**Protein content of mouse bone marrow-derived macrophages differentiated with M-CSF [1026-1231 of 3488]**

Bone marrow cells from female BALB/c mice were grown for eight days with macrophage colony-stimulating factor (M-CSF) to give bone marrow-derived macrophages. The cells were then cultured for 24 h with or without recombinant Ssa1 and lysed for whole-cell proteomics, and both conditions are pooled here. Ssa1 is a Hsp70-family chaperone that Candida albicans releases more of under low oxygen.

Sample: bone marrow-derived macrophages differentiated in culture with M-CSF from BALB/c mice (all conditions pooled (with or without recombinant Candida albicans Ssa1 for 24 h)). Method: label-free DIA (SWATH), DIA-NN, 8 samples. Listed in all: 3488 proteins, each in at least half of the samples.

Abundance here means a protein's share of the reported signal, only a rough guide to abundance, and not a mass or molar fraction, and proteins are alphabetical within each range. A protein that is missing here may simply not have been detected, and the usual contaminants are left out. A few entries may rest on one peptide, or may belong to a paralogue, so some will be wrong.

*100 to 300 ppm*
Abcf1
Acat1
Acbd3
Acot2
Acot9
Actr1b
Adrm1
Adsl
Ahcyl1
Ahcyl2
Ak3
Akr1b8
Amy2a5
Anxa11
Ap2a1
Ap2s1
Ap3s1
Apbb1ip
Api5
Arhgap1
Arhgap45
Arhgef7
Arl6ip1
Arrb2
Ass1
Atp5if1
Atp6ap1
Babam1
Bag6
Basp1
Bin1
Bin2
C3ar1
Casp6
Cast
Ccdc93
Cd74
Cdipt
Cdk6
Celf2
Chil3
Chmp1a
Ckap4
Clcn7
Cnpy3
Cog3
Cpt1a
Csde1
Csf1r
Csrp1
Ctbp1
Ctrb1
Cycs
Dab2
Daglb
Dazap1
Ddx19a
Decr1
Dhrs7
Dhx15
Dock2
Dync1i2
Ear2
Eci1
Eea1
Eif3c
Eif3h
Eif3i
Eif4g1
Eif5
Elavl1
Emd
Eml2
Ero1a
Fkbp8
FRRS1
Fyb1
G3bp2
Galnt2
Gapvd1
Gatm
Gbp1
Gbp3
Gda
Glo1
Gmppb
Gnas
Gng2
Golt1b
Gspt1
Hdac1
Hmga2
Hmgcl
Hp1bp3
Hpse
Hyi
Ifit1
Itga5
Itgax
Itpa
Jpt1
Kars1
Kcnab2
Kpna3
Lactb2
Lap3
Lilrb4a
Lima1
Lipa
Lman2
Lonp1
Lrpap1
Lsm7
Lyn
Lypla1
Manf
Mapkapk2
Matr3
Mcm3
Mcm5
Me2
Mindy1
Mta2
Mtch2
Mtdh
Napa
Ndufa7
Ndufb11
Nme1
Nmt1
Nup85
Oasl1
Ociad1
Ola1
P01915 – H-2 class II histocompatibility antigen, E-D beta chain
Pabpn1
Pbdc1
Pcnp
Pfkl
Pgm1
Pgrmc2
Pi4k2a
Pkn1
Plod3
Plscr3
Plxnb2
Ppa1
Ppil1
Ppp2ca
Pqbp1
Psmd12
Psmd3
Ptbp2
Ptpra
Ptprj
Rab9a
Rbm8a
Rnf13
Rragc
Rras
Ruvbl1
Safb
Sec31a
Sec61a1
Sel1l
Set
Sf3b3
Sf3b5
Sgta
Slc25a12
Slc25a13
Slc43a2
Snrpa
Soat1
Spcs2
Sqor
Ssr2
Stk4
Strap
Stx12
Sun2
Supt6h
Svep1
Swap70
Tcof1
Thrap3
Tmem30a
Tmx3
Tollip
Tpd52l2
Trex1
Trmt112
Tsn
Ubqln1
Ugp2
Unc93b1
Uqcrb
Uqcrh
Uso1
Vps11
Vps33a
Vps36
Wnk1
Ywhab
Zbp1
Zmpste24